Title: Rattus norvegicus (Lyso)-N-acylphosphatidylethanolamine lipase (Abhd4) [D3ZAW4]

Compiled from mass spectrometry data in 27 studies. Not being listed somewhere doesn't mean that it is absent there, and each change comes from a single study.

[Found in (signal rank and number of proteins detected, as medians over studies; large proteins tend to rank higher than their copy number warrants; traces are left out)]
- ovary | #870 of 2400 (1 study)
- spinal cord | #2100 of 6700 (2 studies, 1200 to 2900)
- INS-1E cells | #2700 of 10000 (1 study)
- testis | #1900 of 4400 (2 studies, 1300 to 2500)
- oligodendrocyte precursor cells | #1700 of 3400 (1 study)
- Sertoli cells | #2000 of 4400 (1 study)
- liver | #2500 of 5900 (2 studies, 1600 to 3400)
- cerebellar white matter | #2300 of 4900 (1 study)
- cerebellum molecular layer | #2700 of 5100 (1 study)
- kidney tubules | #2900 of 5900 (1 study)
- NR8383 cells | #3000 of 6000 (1 study)
- kidney | #3400 of 7600 (2 studies, 3000 to 3900)
- neurointermediate lobe of pituitary | #3400 of 7400 (2 studies, 3100 to 3700)
- hippocampus | #3600 of 8000 (3 studies, 2900 to 4300)
- cardiomyocytes | #3000 of 5500 (1 study)
- atrial cardiomyocytes | #2700 of 4400 (1 study)
- cultured neuronal cells | #3400 of 6300 (1 study)
- frontal cortex | #3200 of 5800 (2 studies, 2100 to 4400)
- spermatocytes | #3000 of 4300 (1 study)
- heart | #4500 of 6700 (1 study)
- heart primordium | #4800 of 7200 (1 study)

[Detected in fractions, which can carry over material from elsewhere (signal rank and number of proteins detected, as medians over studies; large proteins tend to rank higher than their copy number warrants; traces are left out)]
- INS-1E cells, membranes | #2600 of 9300 (1 study)

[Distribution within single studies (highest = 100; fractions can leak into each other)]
- microvascular fragment spheroids 100, angiotumoroids 89, tumor cell spheroids 36
- fractions of INS-1E cells: whole 100, membranes 72, cytoplasm 55, nucleus 32

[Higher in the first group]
- angiotumoroid (tumor cells plus microvascular fragments) vs tumor cell spheroid [angiotumoroids of primary rat breast tumor cells co-cultured with adipose-derived microvascular fragments in low-attachment culture vs spheroids of primary rat breast tumor cells grown in low-attachment culture]: 2.1x (n=4)

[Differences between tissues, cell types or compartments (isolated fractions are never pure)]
- cytoplasm vs total lysate [Rattus norvegicus INS-1E cells]: 2.7x lower (n=3)
- nucleus vs total lysate [Rattus norvegicus INS-1E cells]: 3.1x lower (n=3)
- testis vs kidney [Rattus norvegicus]: 3.2x higher (n=4)